ubiA, 4-hydroxybenzoate octaprenyltransferase in Pseudomonas aeruginosa

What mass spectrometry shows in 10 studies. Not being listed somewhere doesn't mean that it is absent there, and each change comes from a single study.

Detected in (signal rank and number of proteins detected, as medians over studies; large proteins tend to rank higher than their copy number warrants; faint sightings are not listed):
- cultured cells (Pseudomonas aeruginosa with Pseudomonas phage WCHPA-P1)  rank 1200 of 3400 (1 study)
- cultured cells (Pseudomonas aeruginosa with Pseudomonas phage phiKZ)  rank 1600 of 3000 (2 studies, 1400 to 1800)
- cultured cells  rank 1800 of 3300 (5 studies, 1400 to 2000)

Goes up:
- carbenicillin (4 h) vs untreated 4 h control, in Pseudomonas aeruginosa clinical isolate LESB58 grown in cation-adjusted Mueller-Hinton broth: 1.9-fold (n=4)
- oxaborole-resistant mutant 5 vs wild type, in Pseudomonas aeruginosa cultured in LB medium to early stationary phase: 2-fold (n=4)
- oxaborole-resistant mutant 7 vs wild type, in Pseudomonas aeruginosa cultured in LB medium to early stationary phase: 2-fold (n=4)
- oxaborole-resistant mutant 11 vs wild type, in Pseudomonas aeruginosa cultured in LB medium to early stationary phase: 2-fold (n=4)
- nutrient-replete growth vs 48 h nitrogen starvation, in Pseudomonas aeruginosa UCBPP-PA14 cells in MOPS minimal medium: 3-fold (n=4)
- 3 h vs 1 h of growth, in Pseudomonas aeruginosa PA14 liquid cultures: 1.7-fold (n=4)

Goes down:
- 10 h vs 1 h of growth, in Pseudomonas aeruginosa PA14 liquid cultures: 2.3-fold (n=4)
- 10 µM D3 vs DMSO, in Pseudomonas aeruginosa PAO1 cells: 1.6-fold (n=4)